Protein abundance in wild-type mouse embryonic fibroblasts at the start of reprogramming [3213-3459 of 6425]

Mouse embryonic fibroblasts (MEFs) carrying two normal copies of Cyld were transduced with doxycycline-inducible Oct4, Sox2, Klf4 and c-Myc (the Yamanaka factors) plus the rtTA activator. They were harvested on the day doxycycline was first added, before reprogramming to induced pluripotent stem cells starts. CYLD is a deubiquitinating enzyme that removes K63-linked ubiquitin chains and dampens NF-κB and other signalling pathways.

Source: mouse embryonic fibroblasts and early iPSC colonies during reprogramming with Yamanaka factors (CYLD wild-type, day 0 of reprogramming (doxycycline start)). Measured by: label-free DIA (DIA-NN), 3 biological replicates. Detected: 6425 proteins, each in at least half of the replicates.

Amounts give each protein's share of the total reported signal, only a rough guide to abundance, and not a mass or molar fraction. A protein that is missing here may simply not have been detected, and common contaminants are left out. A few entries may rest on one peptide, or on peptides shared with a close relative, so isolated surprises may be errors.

| gene | name | abundance (ppm) | found in |
| --- | --- | --- | --- |
| Inppl1 | Phosphatidylinositol 3,4,5-trisphosphate 5-phosphatase 2 | 32 | 3/3 |
| Ecm1 | Extracellular matrix protein 1 | 32 | 3/3 |
| Trmt6 | tRNA (adenine(58)-N(1))-methyltransferase non-catalytic subunit TRM6 | 32 | 3/3 |
| Tmem9/Tmem9b | Proton-transporting V-type ATPase complex assembly regulator TMEM9 | 32 | 3/3 |
| Atf7ip | Activating transcription factor 7-interacting protein 1 | 32 | 3/3 |
| Acsl5 | Long-chain-fatty-acid--CoA ligase 5 | 32 | 3/3 |
| Slc7a1 | High affinity cationic amino acid transporter 1 | 32 | 3/3 |
| Dtymk | Thymidylate kinase | 32 | 3/3 |
| Ada | Adenosine deaminase | 32 | 3/3 |
| Slc11a2 | Natural resistance-associated macrophage protein 2 | 32 | 3/3 |
| Pard3 | Partitioning defective 3 homolog | 32 | 3/3 |
| Loxl2 | Lysyl oxidase homolog 2 | 32 | 3/3 |
| Tmem160 | Transmembrane protein 160 | 32 | 3/3 |
| Txn2 | Thioredoxin, mitochondrial | 32 | 3/3 |
| Nadk2 | NAD kinase 2, mitochondrial | 32 | 3/3 |
| Nab2 | NGFI-A-binding protein 2 | 32 | 3/3 |
| Peds1 | Plasmanylethanolamine desaturase 1 | 32 | 3/3 |
| Lsm8 | U6 snRNA-associated Sm-like protein LSm8 | 32 | 3/3 |
| Gxylt1 | Glucoside xylosyltransferase 1 | 32 | 3/3 |
| Dclk1 | Serine/threonine-protein kinase DCLK1 | 32 | 3/3 |
| Tacc2 | Transforming acidic coiled-coil-containing protein 2 | 32 | 3/3 |
| Smarcd3 | SWI/SNF-related matrix-associated actin-dependent regulator of chromatin subfamily D member 3 | 32 | 3/3 |
| Rbm12 | RNA-binding protein 12 | 32 | 3/3 |
| Sumo2/Sumo3 | Small ubiquitin-related modifier 2 | 32 | 3/3 |
| Mcub | Calcium uniporter regulatory subunit MCUb, mitochondrial | 32 | 3/3 |
| Tor2a | Torsin-2A | 32 | 3/3 |
| Pgm2 | Phosphopentomutase | 32 | 3/3 |
| Casc3 | Protein CASC3 | 32 | 3/3 |
| Mphosph6 | M-phase phosphoprotein 6 | 32 | 3/3 |
| Eml1 | Echinoderm microtubule-associated protein-like 1 | 32 | 3/3 |
| C1galt1 | Glycoprotein-N-acetylgalactosamine 3-beta-galactosyltransferase 1 | 32 | 3/3 |
| Clta | Clathrin light chain A | 32 | 3/3 |
| Nup85 | Nuclear pore complex protein Nup85 | 32 | 3/3 |
| Cdk11b | Cyclin-dependent kinase 11B | 32 | 3/3 |
| Arpin | Arpin | 32 | 3/3 |
| Man1c1 | alpha-1,2-Mannosidase | 32 | 3/3 |
| Mia2 | Melanoma inhibitory activity protein 2 | 32 | 3/3 |
| Chmp2a | Charged multivesicular body protein 2a | 32 | 3/3 |
| Znf583 | Zinc finger protein 583 | 32 | 3/3 |
| Ptpn9 | Tyrosine-protein phosphatase non-receptor type 9 | 32 | 3/3 |
| Kat8 | Histone acetyltransferase KAT8 | 32 | 3/3 |
| Crbn | Protein cereblon | 32 | 3/3 |
| Ints6 | Integrator complex subunit 6 | 32 | 3/3 |
| Dusp9 | Dual specificity protein phosphatase | 32 | 3/3 |
| Dctn6 | Dynactin subunit 6 | 32 | 3/3 |
| Gys1 | Glycogen [starch] synthase, muscle | 32 | 3/3 |
| Nipsnap1 | Protein NipSnap homolog 1 | 32 | 3/3 |
| Usp48 | Ubiquitin carboxyl-terminal hydrolase 48 | 32 | 3/3 |
| Zc3h13 | Zinc finger CCCH domain-containing protein 13 | 32 | 3/3 |
| Ptar1 | Protein prenyltransferase alpha subunit repeat-containing 1 | 31 | 3/3 |
| Slc39a6 | Zinc transporter ZIP6 | 31 | 3/3 |
| Homer3 | Homer protein homolog 3 | 31 | 3/3 |
| Dap3 | Small ribosomal subunit protein mS29 | 31 | 3/3 |
| Creld1 | Protein disulfide isomerase Creld1 | 31 | 3/3 |
| Arsa | Arylsulfatase A | 31 | 3/3 |
| Zdhhc5 | Palmitoyltransferase ZDHHC5 | 31 | 3/3 |
| Dnajb2 | DnaJ homolog subfamily B member 2 | 31 | 3/3 |
| Ero1b | ERO1-like protein beta | 31 | 3/3 |
| Trex1 | Three-prime repair exonuclease 1 | 31 | 3/3 |
| Fsip2 | Fibrous sheath-interacting protein 2 | 31 | 3/3 |
| Tmcc3 | Transmembrane and coiled-coil domain protein 3 | 31 | 3/3 |
| Pogz | Pogo transposable element with ZNF domain | 31 | 3/3 |
| Mbnl1 | Muscleblind-like protein 1 | 31 | 3/3 |
| Snx6 | Sorting nexin-6 | 31 | 3/3 |
| Mrps24 | Small ribosomal subunit protein uS3m | 31 | 3/3 |
| Arpc1a | Actin-related protein 2/3 complex subunit 1A | 31 | 3/3 |
| Tent4b | Terminal nucleotidyltransferase 4B | 31 | 3/3 |
| Bcl7b | B-cell CLL/lymphoma 7 protein family member B | 31 | 3/3 |
| Ctdspl2 | CTD small phosphatase-like protein 2 | 31 | 3/3 |
| Pdzd8 | PDZ domain-containing protein 8 | 31 | 3/3 |
| Trim56 | E3 ubiquitin-protein ligase TRIM56 | 31 | 3/3 |
| Dph5 | Diphthine methyl ester synthase | 31 | 3/3 |
| Mrpl4 | Large ribosomal subunit protein uL4m | 31 | 3/3 |
| Aspscr1 | Tether containing UBX domain for GLUT4 | 31 | 3/3 |
| Pak4 | Serine/threonine-protein kinase PAK 4 | 31 | 3/3 |
| Pik3c2a | Phosphatidylinositol 4-phosphate 3-kinase C2 domain-containing subunit alpha | 31 | 3/3 |
| Junb | Transcription factor JunB | 31 | 3/3 |
| Ints14 | Integrator complex subunit 14 | 31 | 3/3 |
| Aplp2 | Amyloid beta precursor like protein 2 | 31 | 3/3 |
| Stk26/Stk24 | Serine/threonine-protein kinase 26 | 31 | 3/3 |
| Impdh1 | Inosine-5'-monophosphate dehydrogenase 1 | 31 | 3/3 |
| Nrbp1 | Nuclear receptor-binding protein | 31 | 3/3 |
| Mlkl | Mixed lineage kinase domain-like protein | 31 | 3/3 |
| Selenok | Selenoprotein K | 31 | 3/3 |
| Acot13 | Acyl-coenzyme A thioesterase 13 | 31 | 3/3 |
| Dpp7 | Dipeptidyl peptidase 2 | 31 | 3/3 |
| Hif1an | Hypoxia-inducible factor 1-alpha inhibitor | 31 | 3/3 |
| Hdhd3 | Haloacid dehalogenase-like hydrolase domain-containing protein 3 | 31 | 3/3 |
| Trappc11 | Trafficking protein particle complex subunit 11 | 31 | 3/3 |
| Snx27 | Sorting nexin-27 | 31 | 3/3 |
| Cemip2 | Cell surface hyaluronidase | 31 | 3/3 |
| Polr2c | DNA-directed RNA polymerase II subunit RPB3 | 31 | 3/3 |
| Cdc42ep1 | Cdc42 effector protein 1 | 31 | 3/3 |
| Tlk2/Tlk1 | Serine/threonine-protein kinase tousled-like 2 | 31 | 3/3 |
| Hras | GTPase HRas | 31 | 3/3 |
| Mpc2 | Mitochondrial pyruvate carrier 2 | 31 | 3/3 |
| Klf4 | Krueppel-like factor 4 | 31 | 3/3 |
| Crim1 | Cysteine-rich motor neuron 1 protein | 31 | 3/3 |
| Uqcc4 | Ubiquinol-cytochrome c reductase complex assembly factor 4 | 31 | 3/3 |
| Tom1 | Target of Myb1 membrane trafficking protein | 31 | 3/3 |
| Micall1 | MICAL-like protein 1 | 31 | 3/3 |
| Babam1 | BRISC and BRCA1-A complex member 1 | 31 | 3/3 |
| Col7a1 | Collagen alpha-1(VII) chain | 31 | 3/3 |
| Hat1 | Histone acetyltransferase type B catalytic subunit | 31 | 3/3 |
| Ddhd2 | Triacylglycerol hydrolase DDHD2 | 31 | 3/3 |
| Ubl4a | Ubiquitin-like protein 4A | 31 | 3/3 |
| Dhx8 | ATP-dependent RNA helicase DHX8 | 31 | 3/3 |
| Tmem209 | Transmembrane protein 209 | 31 | 3/3 |
| Casp3 | Caspase-3 | 31 | 3/3 |
| Lzic | Protein LZIC | 31 | 3/3 |
| Eci1 | Enoyl-CoA delta isomerase 1, mitochondrial | 31 | 3/3 |
| Klhl22 | Kelch-like protein 22 | 31 | 3/3 |
| Pds5a | Sister chromatid cohesion protein PDS5 homolog A | 31 | 3/3 |
| Cep164 | Centrosomal protein of 164 kDa | 31 | 3/3 |
| Ptprm | Receptor-type tyrosine-protein phosphatase mu | 31 | 3/3 |
| Osbpl5 | Oxysterol-binding protein-related protein 5 | 31 | 3/3 |
| Fez2 | Fasciculation and elongation protein zeta-2 | 31 | 3/3 |
| Wasf2 | Actin-binding protein WASF2 | 31 | 3/3 |
| Atp6v0a4/Atp6v0a1 | V-type proton ATPase 116 kDa subunit a 4 | 31 | 3/3 |
| Rin1 | Ras and Rab interactor 1 | 30 | 3/3 |
| Steap2 | Metalloreductase STEAP2 | 30 | 3/3 |
| Atp11a/Atp11b | Phospholipid-transporting ATPase IH | 30 | 3/3 |
| Pafah1b3 | Platelet-activating factor acetylhydrolase IB subunit alpha1 | 30 | 3/3 |
| Exoc1 | Exocyst complex component 1 | 30 | 3/3 |
| Trnt1 | CCA tRNA nucleotidyltransferase 1, mitochondrial | 30 | 3/3 |
| Itga3 | Integrin alpha-3 | 30 | 3/3 |
| Dpy19l1 | Protein C-mannosyl-transferase DPY19L1 | 30 | 3/3 |
| Akt2 | RAC-beta serine/threonine-protein kinase | 30 | 3/3 |
| Nfxl1 | Nuclear transcription factor, X-box-binding-like 1 | 30 | 3/3 |
| Cebpb | CCAAT/enhancer-binding protein beta | 30 | 3/3 |
| Smyd2 | N-lysine methyltransferase SMYD2 | 30 | 3/3 |
| Hspa13 | Heat shock 70 kDa protein 13 | 30 | 3/3 |
| Ufsp2 | Ufm1-specific protease 2 | 30 | 3/3 |
| Brd4 | Bromodomain-containing protein 4 | 30 | 3/3 |
| Mrps35 | Small ribosomal subunit protein mS35 | 30 | 3/3 |
| Thumpd3 | tRNA (guanine(6)-N(2))-methyltransferase THUMP3 | 30 | 3/3 |
| Bgn | Biglycan | 30 | 3/3 |
| Wbp4 | WW domain-binding protein 4 | 30 | 3/3 |
| Gtf2e2 | General transcription factor IIE subunit 2 | 30 | 3/3 |
| Pcid2 | PCI domain-containing protein 2 | 30 | 3/3 |
| Fbxo28 | F-box only protein 28 | 30 | 3/3 |
| Nedd4l | E3 ubiquitin-protein ligase NEDD4-like | 30 | 3/3 |
| Synj1 | Synaptojanin-1 | 30 | 3/3 |
| Pdcd2 | Programmed cell death protein 2 | 30 | 3/3 |
| Plcg1 | 1-phosphatidylinositol 4,5-bisphosphate phosphodiesterase gamma-1 | 30 | 3/3 |
| Cks1b | Cyclin-dependent kinases regulatory subunit 1 | 30 | 3/3 |
| Slc25a17 | Peroxisomal membrane protein PMP34 | 30 | 3/3 |
| Llgl1 | Lethal(2) giant larvae protein homolog 1 | 30 | 3/3 |
| Mrps7 | Small ribosomal subunit protein uS7m | 30 | 3/3 |
| Fosl1 | Fos-related antigen 1 | 30 | 3/3 |
| Tbrg4 | FAST kinase domain-containing protein 4 | 30 | 3/3 |
| Psme4 | Proteasome activator complex subunit 4 | 30 | 3/3 |
| Bri3 | Membrane protein BRI3 | 30 | 3/3 |
| Stam2 | Signal transducing adapter molecule 2 | 30 | 3/3 |
| Prkacb | cAMP-dependent protein kinase catalytic subunit beta | 30 | 3/3 |
| Elp3 | Elongator complex protein 3 | 30 | 3/3 |
| Vps11 | Vacuolar protein sorting-associated protein 11 homolog | 30 | 3/3 |
| Cep170b | Centrosomal protein of 170 kDa protein B | 30 | 3/3 |
| Fdxr | NADPH:adrenodoxin oxidoreductase, mitochondrial | 30 | 3/3 |
| Tsen34 | tRNA-splicing endonuclease subunit Sen34 | 30 | 3/3 |
| Scamp1 | Secretory carrier-associated membrane protein 1 | 30 | 3/3 |
| Numbl/Numb | Numb-like protein | 30 | 3/3 |
| Qdpr | Dihydropteridine reductase | 30 | 3/3 |
| Bet1l | BET1-like protein | 30 | 3/3 |
| Fbxo30 | F-box only protein 30 | 30 | 3/3 |
| Dcps | m7GpppX diphosphatase | 30 | 3/3 |
| Pc | Pyruvate carboxylase, mitochondrial | 30 | 3/3 |
| Pcyt2 | Ethanolamine-phosphate cytidylyltransferase | 30 | 3/3 |
| Ccdc9 | Coiled-coil domain-containing protein 9 | 30 | 3/3 |
| Aip | AH receptor-interacting protein | 30 | 3/3 |
| Rnmt | mRNA cap guanine-N(7) methyltransferase | 30 | 3/3 |
| Chmp5 | Charged multivesicular body protein 5 | 30 | 3/3 |
| Eci2 | Enoyl-CoA delta isomerase 2 | 30 | 3/3 |
| Prxl2c | Peroxiredoxin-like 2C | 30 | 3/3 |
| Hebp1 | Heme-binding protein 1 | 30 | 3/3 |
| Baiap2 | BAR/IMD domain-containing adapter protein 2 | 30 | 3/3 |
| Frg1 | Protein FRG1 | 30 | 3/3 |
| Ush1g | pre-mRNA splicing regulator USH1G | 30 | 3/3 |
| Arid2 | AT-rich interactive domain-containing protein 2 | 30 | 3/3 |
| Znhit6 | Box C/D snoRNA protein 1 | 30 | 3/3 |
| Skic2 | Superkiller complex protein 2 | 30 | 3/3 |
| C2cd2l | Phospholipid transfer protein C2CD2L | 30 | 3/3 |
| Nap1l1/Nap1l4 | Nucleosome assembly protein 1-like 1 | 30 | 3/3 |
| Polr1d | DNA-directed RNA polymerases I and III subunit RPAC2 | 30 | 3/3 |
| Uck2 | Uridine-cytidine kinase 2 | 30 | 3/3 |
| Ammecr1l | AMMECR1-like protein | 30 | 3/3 |
| Ercc3 | General transcription and DNA repair factor IIH helicase/translocase subunit XPB | 30 | 3/3 |
| Ppp6c | Serine/threonine-protein phosphatase 6 catalytic subunit | 30 | 3/3 |
| Ankrd28 | Serine/threonine-protein phosphatase 6 regulatory ankyrin repeat subunit A | 30 | 2/3 |
| Dimt1 | Dimethyladenosine transferase | 30 | 3/3 |
| Aga | N(4)-(beta-N-acetylglucosaminyl)-L-asparaginase | 29 | 3/3 |
| Kctd5 | BTB/POZ domain-containing protein KCTD5 | 29 | 3/3 |
| Trmt1l | tRNA (guanine(27)-N(2))-dimethyltransferase | 29 | 3/3 |
| mt-Nd2 | NADH-ubiquinone oxidoreductase chain 2 | 29 | 3/3 |
| Bag1 | BAG family molecular chaperone regulator 1 | 29 | 3/3 |
| Tspoap1 | Peripheral-type benzodiazepine receptor-associated protein 1 | 29 | 3/3 |
| Srrm1 | Serine/arginine repetitive matrix protein 1 | 29 | 3/3 |
| Pusl1 | tRNA pseudouridine synthase-like 1 | 29 | 3/3 |
| Slc15a4 | Solute carrier family 15 member 4 | 29 | 3/3 |
| Pcdhgc3 | Protocadherin gamma C3 | 29 | 3/3 |
| Map3k7 | Mitogen-activated protein kinase kinase kinase 7 | 29 | 3/3 |
| Erlec1 | Endoplasmic reticulum lectin 1 | 29 | 3/3 |
| Npepl1 | Probable aminopeptidase NPEPL1 | 29 | 3/3 |
| Cog1 | Conserved oligomeric Golgi complex subunit 1 | 29 | 3/3 |
| Ppp1r9b | Neurabin-2 | 29 | 3/3 |
| Arfgef1 | Brefeldin A-inhibited guanine nucleotide-exchange protein 1 | 29 | 3/3 |
| Ptp4a2 | Protein tyrosine phosphatase type IVA 2 | 29 | 3/3 |
| Eps15l1 | Epidermal growth factor receptor substrate 15-like 1 | 29 | 3/3 |
| Ndfip1 | NEDD4 family-interacting protein 1 | 29 | 3/3 |
| Rnf25 | E3 ubiquitin-protein ligase RNF25 | 29 | 3/3 |
| Gnaq | Guanine nucleotide-binding protein G(q) subunit alpha | 29 | 3/3 |
| Irs1 | Insulin receptor substrate 1 | 29 | 3/3 |
| Zmym4 | Zinc finger MYM-type protein 4 | 29 | 3/3 |
| Ddx50/Ddx21 | ATP-dependent RNA helicase DDX50 | 29 | 3/3 |
| Vps35l | VPS35 endosomal protein-sorting factor-like | 29 | 3/3 |
| Sfswap | Splicing factor, suppressor of white-apricot homolog | 29 | 3/3 |
| Ppp1r12b/Ppp1r12a | Protein phosphatase 1 regulatory subunit 12B | 29 | 3/3 |
| Srek1 | Splicing regulatory glutamine/lysine-rich protein 1 | 29 | 3/3 |
| Dgkz | Diacylglycerol kinase zeta | 29 | 3/3 |
| Chaf1a | Chromatin assembly factor 1 subunit A | 29 | 3/3 |
| Gmppa | Mannose-1-phosphate guanylyltransferase regulatory subunit alpha | 29 | 3/3 |
| Smad4 | Mothers against decapentaplegic homolog 4 | 29 | 3/3 |
| Ppp1r21 | Protein phosphatase 1 regulatory subunit 21 | 29 | 3/3 |
| Trip10 | Cdc42-interacting protein 4 | 29 | 3/3 |
| Cox16 | Cytochrome c oxidase assembly protein COX16 homolog, mitochondrial | 29 | 3/3 |
| Kif15 | Kinesin-like protein KIF15 | 29 | 3/3 |
| Pdcl | Phosducin-like protein | 29 | 3/3 |
| Znf830 | Zinc finger protein 830 | 29 | 3/3 |
| Pgls | 6-phosphogluconolactonase | 29 | 2/3 |
| Nub1 | NEDD8 ultimate buster 1 | 29 | 3/3 |
| Fsaf1 | 40S small subunit processome assembly factor 1 | 29 | 3/3 |
| Sorcs2 | VPS10 domain-containing receptor SorCS2 | 29 | 3/3 |
| Otud7b | OTU domain-containing protein 7B | 29 | 3/3 |
| Alkbh5 | RNA demethylase ALKBH5 | 29 | 3/3 |
| Rptor | Regulatory-associated protein of mTOR | 29 | 3/3 |
| Sun1 | SUN domain-containing protein 1 | 29 | 3/3 |
| Mrps10 | Small ribosomal subunit protein uS10m | 29 | 3/3 |
| Pdk3 | [Pyruvate dehydrogenase (acetyl-transferring)] kinase isozyme 3, mitochondrial | 29 | 3/3 |
| Wdhd1 | WD repeat and HMG-box DNA-binding protein 1 | 29 | 3/3 |
| Fundc2 | FUN14 domain-containing protein 2 | 29 | 3/3 |
| Mxra8 | Matrix remodeling-associated protein 8 | 29 | 3/3 |
| Fam50a | Protein FAM50A | 29 | 3/3 |
| Stx5 | Syntaxin-5 | 29 | 3/3 |
| Rbm15b | Putative RNA-binding protein 15B | 29 | 3/3 |
| Rab22a | Ras-related protein Rab-22A | 29 | 3/3 |
| Dusp3 | Dual specificity protein phosphatase 3 | 29 | 3/3 |
| Chmp3 | Charged multivesicular body protein 3 | 29 | 3/3 |